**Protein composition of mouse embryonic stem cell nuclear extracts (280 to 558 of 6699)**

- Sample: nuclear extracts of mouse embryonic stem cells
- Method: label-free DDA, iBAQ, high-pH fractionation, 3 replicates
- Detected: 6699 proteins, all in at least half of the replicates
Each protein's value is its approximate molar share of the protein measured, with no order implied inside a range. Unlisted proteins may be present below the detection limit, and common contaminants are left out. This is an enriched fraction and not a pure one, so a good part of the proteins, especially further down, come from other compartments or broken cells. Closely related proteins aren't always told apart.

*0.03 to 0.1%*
- Acin1 (Apoptotic chromatin condensation inducer in the nucleus) — annotated in: nucleus and nucleoplasm
- Actl6a (Actin-like protein 6A) — annotated in: nucleus
- Actr2 (Actin-related protein 2) — annotated in: cytoplasm and cytoskeleton
- Aen (Apoptosis-enhancing nuclease) — annotated in: nucleus and nucleolus
- Aldoa (Fructose-bisphosphate aldolase A) — annotated in: cytoplasm and myofibril
- Anln (Anillin) — annotated in: nucleus and cytoplasm
- Anxa2 (Annexin A2) — annotated in: secreted and extracellular space
- Apex1 (DNA repair nuclease/redox regulator APEX1) — annotated in: nucleus and nucleolus
- Atad3a (ATPase family AAA domain-containing protein 3A) — annotated in: mitochondrion
- Atp5f1c (ATP synthase F(1) complex subunit gamma, mitochondrial) — annotated in: mitochondrion
- Atp5f1d (ATP synthase F(1) complex subunit delta, mitochondrial) — annotated in: mitochondrion
- Atp5mf (ATP synthase F(0) complex subunit f, mitochondrial) — annotated in: mitochondrion
- Atp5pb (ATP synthase peripheral stalk subunit b, mitochondrial) — annotated in: mitochondrion
- Atp5pf (ATP synthase peripheral stalk subunit F6, mitochondrial) — annotated in: mitochondrion
- Bcas2 (Pre-mRNA-splicing factor SPF27) — annotated in: nucleus and nucleolus
- Bms1 (BMS1 homolog, ribosome assembly protein (Yeast))
- Bop1 (Ribosome biogenesis protein BOP1) — annotated in: nucleus and nucleolus
- Brd2 (Bromodomain-containing protein 2) — annotated in: nucleus and chromosome
- Brd4 (Bromodomain-containing protein 4) — annotated in: nucleus and chromosome
- Bub3 (Mitotic checkpoint protein BUB3) — annotated in: nucleus and chromosome
- C1qbp (Complement component 1 Q subcomponent-binding protein, mitochondrial) — annotated in: mitochondrion and nucleus
- Cacybp (Calcyclin-binding protein) — annotated in: nucleus and cytoplasm
- Calm1 (Calmodulin)
- Ccdc86 (Coiled-coil domain-containing protein 86) — annotated in: nucleus and chromosome
- Ccnb1 (G2/mitotic-specific cyclin-B1) — annotated in: cytoplasm and nucleus
- Cct2 (T-complex protein 1 subunit beta) — annotated in: cytoplasm
- Cdca8 (Borealin) — annotated in: nucleus and nucleolus
- Cdk1 (Cyclin-dependent kinase 1) — annotated in: nucleus and cytoplasm
- Cebpz (CCAAT/enhancer-binding protein zeta) — annotated in: nucleus
- Celf1 (CUGBP Elav-like family member 1) — annotated in: nucleus and cytoplasm
- Cherp (Calcium homeostasis endoplasmic reticulum protein) — annotated in: cytoplasm and perinuclear region
- Chtop (Chromatin target of PRMT1 protein) — annotated in: nucleus and nucleolus
- Cisd1 (CDGSH iron-sulfur domain-containing protein 1) — annotated in: mitochondrion
- Cltc (Clathrin heavy chain 1) — annotated in: cytoplasmic vesicle membrane and membrane
- Cnn3 (Calponin-3)
- Coil (Coilin) — annotated in: nucleus and cajal body
- Coro1c (Coronin-1C) — annotated in: cell membrane and cell projection
- Cox6c (Cytochrome c oxidase subunit 6C) — annotated in: mitochondrion
- Cpsf6 (Cleavage and polyadenylation specificity factor subunit 6) — annotated in: nucleus and nucleoplasm
- Csnk2a1 (Casein kinase II subunit alpha) — annotated in: nucleus
- Csrp2 (Cysteine and glycine-rich protein 2) — annotated in: nucleus
- Cstf2 (Cleavage stimulation factor subunit 2) — annotated in: nucleus
- Ctbp2 (C-terminal-binding protein 2)
- Ctcf (Transcriptional repressor CTCF) — annotated in: nucleus and nucleoplasm
- Ctnna1 (Catenin alpha-1) — annotated in: cytoplasm and cytoskeleton
- Cttn (Src substrate cortactin) — annotated in: cytoplasm and cytoskeleton
- Cwc15 (Spliceosome-associated protein CWC15 homolog) — annotated in: nucleus
- Cyb5b (Cytochrome b5 type B) — annotated in: mitochondrion
- Cyc1 (Cytochrome c1, heme protein, mitochondrial) — annotated in: mitochondrion
- Cycs (Cytochrome c, somatic) — annotated in: mitochondrion
- Dazap1 (DAZ-associated protein 1) — annotated in: cytoplasm and nucleus
- Ddx17 (Probable ATP-dependent RNA helicase DDX17) — annotated in: nucleus and nucleolus
- Ddx23 (Probable ATP-dependent RNA helicase DDX23)
- Ddx24 (ATP-dependent RNA helicase DDX24) — annotated in: cytoplasm and nucleus
- Ddx27 (Probable ATP-dependent RNA helicase DDX27) — annotated in: nucleus and nucleolus
- Ddx42 (ATP-dependent RNA helicase DDX42) — annotated in: cytoplasm and nucleus
- Ddx46 (Probable ATP-dependent RNA helicase DDX46) — annotated in: nucleus and cajal body
- Ddx47 (Probable ATP-dependent RNA helicase DDX47) — annotated in: nucleus and nucleolus
- Ddx56 (Probable ATP-dependent RNA helicase DDX56) — annotated in: nucleus and nucleolus
- Dhx15 (ATP-dependent RNA helicase DHX15) — annotated in: nucleus and nucleolus
- Dnaja1 (DnaJ homolog subfamily A member 1) — annotated in: membrane and cytoplasm
- Dnaja2 (DnaJ homolog subfamily A member 2) — annotated in: membrane
- Dnajc8 (DnaJ homolog subfamily C member 8) — annotated in: nucleus
- Dnmt1 (DNA (cytosine-5)-methyltransferase 1) — annotated in: nucleus and cytoplasm
- Dnmt3b (DNA (cytosine-5)-methyltransferase 3B)
- Dnmt3l (DNA (cytosine-5)-methyltransferase 3-like) — annotated in: nucleus
- Dnttip2 (Deoxynucleotidyltransferase terminal-interacting protein 2) — annotated in: nucleus and nucleolus
- Dynll1 (Dynein light chain 1, cytoplasmic) — annotated in: cytoplasm and cytoskeleton
- Eif3a (Eukaryotic translation initiation factor 3 subunit A) — annotated in: cytoplasm and cytoskeleton
- Eif4h (Eukaryotic translation initiation factor 4H) — annotated in: cytoplasm and perinuclear region
- Emd (Emerin) — annotated in: nucleus
- Enah (Protein enabled homolog) — annotated in: cytoplasm and cytoskeleton
- Esrrb (Steroid hormone receptor ERR2) — annotated in: nucleus and cytoplasm
- Ewsr1 (RNA-binding protein EWS) — annotated in: nucleus and cytoplasm
- Ezr (Ezrin) — annotated in: apical cell membrane and cell projection
- Fau (Ubiquitin-like FUBI-ribosomal protein eS30 fusion protein) — annotated in: nucleus and cytoplasm
- Flna (Filamin-A) — annotated in: cytoplasm and cell cortex
- Fubp1 (Far upstream element-binding protein 1)
- Fubp3 (Far upstream element (FUSE) binding protein 3)
- Fxr1 (RNA-binding protein FXR1) — annotated in: cytoplasm and cytoplasmic ribonucleoprotein granule
- Gar1 (H/ACA ribonucleoprotein complex subunit 1) — annotated in: nucleus and nucleolus
- Gatad2a (Transcriptional repressor p66 alpha) — annotated in: nucleus and chromosome
- Gatad2b (Transcriptional repressor p66-beta) — annotated in: nucleus and chromosome
- Gnl2 (Nucleolar GTP-binding protein 2) — annotated in: nucleus and nucleolus
- Gtf2i (General transcription factor II-I) — annotated in: cytoplasm and nucleus
- Hcfc1 (Host cell factor 1) — annotated in: nucleus and cytoplasm
- Hdgf (Hepatoma-derived growth factor) — annotated in: nucleus and cytoplasm
- Hnrnpdl (Heterogeneous nuclear ribonucleoprotein D-like)
- Hnrnpr (Heterogeneous nuclear ribonucleoprotein Q)
- Hnrnpul2 (Heterogeneous nuclear ribonucleoprotein U-like protein 2) — annotated in: nucleus
- Hpf1 (Histone PARylation factor 1) — annotated in: chromosome and nucleus
- Hspa5 (Endoplasmic reticulum chaperone BiP) — annotated in: endoplasmic reticulum and melanosome
- Ifitm2 (Interferon-induced transmembrane protein 2) — annotated in: cell membrane and lysosome
- Ik (Protein Red) — annotated in: nucleus and nucleoplasm
- Immt (MICOS complex subunit Mic60) — annotated in: mitochondrion
- Imp4 (U3 small nucleolar ribonucleoprotein protein IMP4) — annotated in: nucleus and nucleolus
- Ing5 (Inhibitor of growth protein 5) — annotated in: nucleus and chromosome
- Kif22 (Kinesin-like protein KIF22) — annotated in: nucleus and cytoplasm
- Kpna3 (Importin subunit alpha-4) — annotated in: cytoplasm and nucleus
- Krr1 (KRR1 small subunit processome component homolog) — annotated in: nucleus and nucleolus
- Krt8 (Keratin, type II cytoskeletal 8) — annotated in: cytoplasm and nucleus
- Larp4 (La-related protein 4) — annotated in: cytoplasm and stress granule
- Lbr (Delta(14)-sterol reductase LBR) — annotated in: nucleus and cytoplasm
- Lima1 (LIM domain and actin-binding protein 1) — annotated in: cytoplasm and cell junction
- Lin28a (Protein lin-28 homolog A) — annotated in: cytoplasm and rough endoplasmic reticulum
- Lmna (Prelamin-A/C) — annotated in: nucleus and nucleoplasm
- Lmnb2 (Lamin-B2) — annotated in: nucleus
- Macroh2a1 (Core histone macro-H2A.1) — annotated in: nucleus and chromosome
- Magoh (Protein mago nashi homolog) — annotated in: nucleus and cytoplasm
- Mak16 (Protein MAK16 homolog) — annotated in: nucleus and nucleolus
- Manf (Mesencephalic astrocyte-derived neurotrophic factor) — annotated in: secreted and endoplasmic reticulum
- Mcm2 (DNA replication licensing factor MCM2) — annotated in: nucleus and chromosome
- Mcm3 (DNA replication licensing factor MCM3) — annotated in: nucleus and chromosome
- Mcm4 (DNA replication licensing factor MCM4) — annotated in: nucleus and chromosome
- Mcm5 (DNA replication licensing factor MCM5) — annotated in: nucleus and chromosome
- Mcm6 (DNA replication licensing factor MCM6) — annotated in: nucleus and chromosome
- Mcm7 (DNA replication licensing factor MCM7) — annotated in: nucleus and chromosome
- Mdh2 (Malate dehydrogenase, mitochondrial) — annotated in: mitochondrion
- Mfap1 (Microfibrillar-associated protein 1)
- Mki67 (Proliferation marker protein Ki-67) — annotated in: chromosome and nucleus
- Morf4l1 (Mortality factor 4-like protein 1) — annotated in: nucleus
- Mphosph10 (U3 small nucleolar ribonucleoprotein protein MPP10) — annotated in: nucleus and nucleolus
- Mrfap1 (MORF4 family-associated protein 1) — annotated in: nucleus and cytoplasm
- Mrpl12 (Large ribosomal subunit protein bL12m) — annotated in: mitochondrion
- Mrto4 (mRNA turnover protein 4 homolog) — annotated in: nucleus and nucleolus
- Msh2 (DNA mismatch repair protein Msh2) — annotated in: nucleus and chromosome
- Msh6 (DNA mismatch repair protein Msh6) — annotated in: nucleus and chromosome
- Mta2 (Metastasis-associated protein MTA2) — annotated in: nucleus
- Mtatp8 (ATP synthase F(0) complex subunit 8) — annotated in: mitochondrion
- Mtch2 (Mitochondrial carrier homolog 2) — annotated in: mitochondrion
- Myl6 (Myosin light polypeptide 6)
- Nap1l1 (Nucleosome assembly protein 1-like 1) — annotated in: nucleus and cytoplasm
- Nat10 (RNA cytidine acetyltransferase) — annotated in: nucleus and nucleolus
- Nfya (Nuclear transcription factor Y subunit alpha) — annotated in: nucleus
- Ngdn (Neuroguidin) — annotated in: nucleus and nucleolus
- Nip7 (60S ribosome subunit biogenesis protein NIP7 homolog) — annotated in: nucleus and nucleolus
- Nmt1 (Glycylpeptide N-tetradecanoyltransferase 1) — annotated in: cytoplasm and cytosol
- Nop14 (Nucleolar protein 14) — annotated in: nucleus and nucleolus
- Nop16 (Nucleolar protein 16) — annotated in: nucleus and nucleolus
- Nop53 (Ribosome biogenesis protein NOP53) — annotated in: nucleus and nucleolus
- Nsa2 (Ribosome biogenesis protein NSA2 homolog) — annotated in: nucleus and nucleolus
- Nsun2 (RNA cytosine C(5)-methyltransferase NSUN2) — annotated in: nucleus and nucleolus
- Numa1 (Nuclear mitotic apparatus protein 1) — annotated in: nucleus and nucleoplasm
- Nup153 (Nuclear pore complex protein Nup153) — annotated in: nucleus and nuclear pore complex
- Nup155 (Nuclear pore complex protein Nup155) — annotated in: nucleus and nuclear pore complex
- Nup50 (Nuclear pore complex protein Nup50) — annotated in: nucleus and nuclear pore complex
- Nup93 (Nuclear pore complex protein Nup93) — annotated in: nucleus and nuclear pore complex
- Nup98 (Nuclear pore complex protein Nup98-Nup96) — annotated in: nucleus and nuclear pore complex
- Nvl (Nuclear valosin-containing protein-like) — annotated in: nucleus and nucleolus
- Pcna (Proliferating cell nuclear antigen) — annotated in: nucleus
- Pdcd11 (Protein RRP5 homolog) — annotated in: nucleus and nucleolus
- Pelp1 (Proline-, glutamic acid- and leucine-rich protein 1) — annotated in: nucleus and nucleolus
- Pes1 (Pescadillo homolog) — annotated in: nucleus and nucleolus
- Pgam1 (Phosphoglycerate mutase 1)
- Pinx1 (PIN2/TERF1-interacting telomerase inhibitor 1) — annotated in: nucleus and nucleolus
- Plrg1 (Pleiotropic regulator 1) — annotated in: nucleus
- Pno1 (RNA-binding protein PNO1) — annotated in: nucleus and nucleolus
- Poldip3 (Polymerase delta-interacting protein 3) — annotated in: nucleus and cytoplasm
- Polr2e (DNA-directed RNA polymerases I, II, and III subunit RPABC1) — annotated in: nucleus and nucleolus
- Pou5f1 (POU domain, class 5, transcription factor 1) — annotated in: cytoplasm and nucleus
- Ppan (Suppressor of SWI4 1 homolog) — annotated in: nucleus and nucleolus
- Ppib (Peptidyl-prolyl cis-trans isomerase B) — annotated in: endoplasmic reticulum and melanosome
- Ppp2r1a (Serine/threonine-protein phosphatase 2A 65 kDa regulatory subunit A alpha isoform) — annotated in: cytoplasm and nucleus
- Prpf3 (U4/U6 small nuclear ribonucleoprotein Prp3) — annotated in: nucleus
- Prpf40a (Pre-mRNA-processing factor 40 homolog A) — annotated in: nucleus
- Prpf8 (Pre-mRNA-processing-splicing factor 8) — annotated in: nucleus
- Pycr2 (Pyrroline-5-carboxylate reductase 2) — annotated in: cytoplasm and mitochondrion
- Rack1 (Small ribosomal subunit protein RACK1) — annotated in: cell membrane and cytoplasm
- Rae1 (mRNA export factor) — annotated in: cytoplasm and nucleus
- Raver1 (Ribonucleoprotein PTB-binding 1) — annotated in: nucleus and cytoplasm
- Rbbp7 (Histone-binding protein RBBP7) — annotated in: nucleus
- Rbm17 (Splicing factor 45) — annotated in: nucleus
- Rbm27 (RNA-binding protein 27) — annotated in: cytoplasm and nucleus
- Rbm28 (RNA-binding protein 28) — annotated in: nucleus and nucleolus
- Rbm34 (RNA-binding protein 34) — annotated in: nucleus and nucleolus
- Rbmxl2
- Rexo4 (RNA exonuclease 4) — annotated in: nucleus and nucleolus
- Rif1 (Telomere-associated protein RIF1) — annotated in: nucleus and chromosome
- Rnf2 (E3 ubiquitin-protein ligase RING2) — annotated in: nucleus and cytoplasm
- Rnps1 (RNA-binding protein with serine-rich domain 1) — annotated in: nucleus and cytoplasm
- Rpf1 (Ribosome production factor 1) — annotated in: nucleus and nucleolus
- Rpf2 (Ribosome production factor 2 homolog) — annotated in: nucleus and nucleolus
- Rpl11 (Large ribosomal subunit protein uL5) — annotated in: nucleus and nucleolus
- Rpl18a (Large ribosomal subunit protein eL20) — annotated in: cytoplasm
- Rpl22l1 (Ribosomal protein eL22-like 1)
- Rpl29 (Large ribosomal subunit protein eL29) — annotated in: cytoplasm
- Rpl34 (Large ribosomal subunit protein eL34) — annotated in: cytoplasm and cytosol
- Rpl38 (Large ribosomal subunit protein eL38) — annotated in: cytoplasm
- Rpl39 (Large ribosomal subunit protein eL39) — annotated in: cytoplasm
- Rpl7l1 (Large ribosomal subunit protein uL30-like 1)
- Rpn1 (Dolichyl-diphosphooligosaccharide--protein glycosyltransferase subunit 1) — annotated in: endoplasmic reticulum
- Rpn2 (Dolichyl-diphosphooligosaccharide--protein glycosyltransferase subunit 2) — annotated in: endoplasmic reticulum
- Rps10 (Small ribosomal subunit protein eS10) — annotated in: cytoplasm and nucleus
- Rps21 (Small ribosomal subunit protein eS21) — annotated in: cytoplasm and cytosol
- Rps27 (Small ribosomal subunit protein eS27) — annotated in: cytoplasm and nucleus
- Rrp1 (Ribosomal RNA processing protein 1 homolog A) — annotated in: nucleus and nucleolus
- Rrp12 (RRP12-like protein) — annotated in: nucleus and nucleolus
- Rrp1b (Ribosomal RNA processing protein 1 homolog B) — annotated in: nucleus and nucleolus
- Rrp7a (Ribosomal RNA-processing protein 7 homolog A) — annotated in: nucleus and nucleolus
- Rrp9 (U3 small nucleolar RNA-interacting protein 2) — annotated in: nucleus and nucleolus
- Rsl24d1 (Probable ribosome biogenesis protein RLP24) — annotated in: nucleus and nucleolus
- Rtcb (RNA-splicing ligase RtcB homolog) — annotated in: nucleus and cytoplasm
- Ruvbl2 (RuvB-like 2) — annotated in: nucleus and nucleoplasm
- Safb (Scaffold attachment factor B1) — annotated in: nucleus
- Sap18b (Histone deacetylase complex subunit SAP18)
- Sart1 (U4/U6.U5 tri-snRNP-associated protein 1) — annotated in: nucleus
- Senp3 (Sentrin-specific protease 3) — annotated in: nucleus and nucleolus
- Septin11 (Septin-11) — annotated in: cytoplasm and cytoskeleton
- Septin7 (Septin)
- Sf3a3 (Splicing factor 3A subunit 3) — annotated in: nucleus
- Sf3b3 (Splicing factor 3B subunit 3) — annotated in: nucleus
- Sf3b4 (Splicing factor 3B subunit 4) — annotated in: nucleus
- Shmt2 (Serine hydroxymethyltransferase, mitochondrial) — annotated in: mitochondrion and cytoplasm
- Sin3a (Paired amphipathic helix protein Sin3a) — annotated in: nucleus and nucleolus
- Skp1 (S-phase kinase-associated protein 1)
- Slc25a3 (Solute carrier family 25 member 3) — annotated in: mitochondrion
- Slc25a4 (ADP/ATP translocase 1) — annotated in: mitochondrion and membrane
- Slc2a1 (Solute carrier family 2, facilitated glucose transporter member 1) — annotated in: cell membrane and photoreceptor inner segment
- Slx9 (Ribosome biogenesis protein SLX9 homolog) — annotated in: nucleus and nucleolus
- Smarca4 (SWI/SNF-related matrix-associated actin-dependent regulator of chromatin subfamily A member 4) — annotated in: nucleus
- Smarcd1 (SWI/SNF-related matrix-associated actin-dependent regulator of chromatin subfamily D member 1) — annotated in: nucleus
- Smc1a (Structural maintenance of chromosomes protein 1A) — annotated in: nucleus and chromosome
- Smc3 (Structural maintenance of chromosomes protein 3) — annotated in: nucleus and chromosome
- Smu1 (WD40 repeat-containing protein SMU1) — annotated in: cytoplasm and nucleus
- Snd1 (Staphylococcal nuclease domain-containing protein 1) — annotated in: cytoplasm and nucleus
- Snrnp200 (U5 small nuclear ribonucleoprotein 200 kDa helicase) — annotated in: nucleus
- Snrnp40 (U5 small nuclear ribonucleoprotein 40 kDa protein) — annotated in: nucleus
- Snrpb2 (U2 small nuclear ribonucleoprotein B'') — annotated in: nucleus
- Snrpc (U1 small nuclear ribonucleoprotein C) — annotated in: nucleus
- Snw1 (SNW domain-containing protein 1) — annotated in: nucleus
- Sptbn1 (Spectrin beta chain, non-erythrocytic 1) — annotated in: cytoplasm and cytoskeleton
- Srrm2 (Serine/arginine repetitive matrix protein 2) — annotated in: nucleus
- Srrt (Serrate RNA effector molecule homolog) — annotated in: nucleus and nucleoplasm
- Srsf10 (Serine/arginine-rich splicing factor 10) — annotated in: nucleus
- Srsf11 (Serine and arginine-rich splicing factor 11)
- Stoml2 (Stomatin-like protein 2, mitochondrial) — annotated in: cell membrane and mitochondrion
- Sub1 (Activated RNA polymerase II transcriptional coactivator p15) — annotated in: nucleus
- Supt16h (FACT complex subunit SPT16) — annotated in: nucleus and chromosome
- Surf6 (Surfeit locus protein 6) — annotated in: nucleus and nucleoplasm
- Suz12 (Polycomb protein Suz12) — annotated in: nucleus and chromosome
- Taf15 (TAF15 RNA polymerase II, TATA box binding protein (TBP)-associated factor)
- Tagln2 (Transgelin-2)
- Tcea1 (Transcription elongation factor A protein 1) — annotated in: nucleus
- Tcof1 (Treacle protein) — annotated in: nucleus and nucleolus
- Tecr (Very-long-chain enoyl-CoA reductase) — annotated in: endoplasmic reticulum
- Tex10 (Testis-expressed protein 10) — annotated in: nucleus and nucleolus
- Tomm20 (Mitochondrial import receptor subunit TOM20 homolog) — annotated in: mitochondrion
- Tomm22 (Mitochondrial import receptor subunit TOM22 homolog) — annotated in: mitochondrion
- Tomm40 (Mitochondrial import receptor subunit TOM40 homolog) — annotated in: mitochondrion
- Tomm70 (Mitochondrial import receptor subunit TOM70) — annotated in: mitochondrion
- Tpm3 (Tropomyosin alpha-3 chain) — annotated in: cytoplasm and cytoskeleton
- Tpr (Nucleoprotein TPR) — annotated in: nucleus and nuclear pore complex
- Tpx2 (Targeting protein for Xklp2) — annotated in: nucleus and cytoplasm
- Tra2b (Transformer-2 protein homolog beta) — annotated in: nucleus
- Trir (Telomerase RNA component interacting RNase)
- Tuba1b (Tubulin alpha-1B chain) — annotated in: cytoplasm and cytoskeleton
- U2af1 (Splicing factor U2AF 35 kDa subunit) — annotated in: nucleus
- U2surp (U2 snRNP-associated SURP motif-containing protein) — annotated in: nucleus
- Ubap2 (Ubiquitin-associated protein 2)
- Ube2i (SUMO-conjugating enzyme UBC9) — annotated in: nucleus and cytoplasm
- Uqcrq (Cytochrome b-c1 complex subunit 8) — annotated in: mitochondrion
- Utp11 (Probable U3 small nucleolar RNA-associated protein 11) — annotated in: nucleus and nucleolus
- Utp18 (U3 small nucleolar RNA-associated protein 18 homolog) — annotated in: nucleus and nucleolus
- Utp4 (U3 small nucleolar RNA-associated protein 4 homolog) — annotated in: nucleus and nucleolus
- Vapa (Vesicle-associated membrane protein-associated protein A) — annotated in: endoplasmic reticulum and cell membrane
- Vcp (Transitional endoplasmic reticulum ATPase) — annotated in: cytoplasm and cytosol
- Vdac3 (Non-selective voltage-gated ion channel VDAC3) — annotated in: mitochondrion and membrane
- Vma12 (Vacuolar ATPase assembly protein VMA12) — annotated in: cytoplasmic vesicle and copi-coated vesicle membrane
- Vrk1 (Serine/threonine-protein kinase VRK1) — annotated in: nucleus and cytoplasm
- Wbp11 (WW domain-binding protein 11) — annotated in: nucleus and cytoplasm
- Wdr12 (Ribosome biogenesis protein WDR12) — annotated in: nucleus and nucleolus
- Wdr18 (WD repeat-containing protein 18) — annotated in: nucleus and nucleolus
- Wdr43 (WD repeat-containing protein 43) — annotated in: nucleus and nucleolus
- Wdr46 (WD repeat-containing protein 46) — annotated in: nucleus and nucleolus
- Wdr5 (WD repeat-containing protein 5) — annotated in: nucleus
- Wdr74 (WD repeat-containing protein 74) — annotated in: nucleus and nucleolus
- Xpo1 (Exportin-1) — annotated in: cytoplasm and nucleus
- Ybx3 (Y-box-binding protein 3) — annotated in: cytoplasm and nucleus
- Ywhaz (14-3-3 protein zeta/delta) — annotated in: cytoplasm and melanosome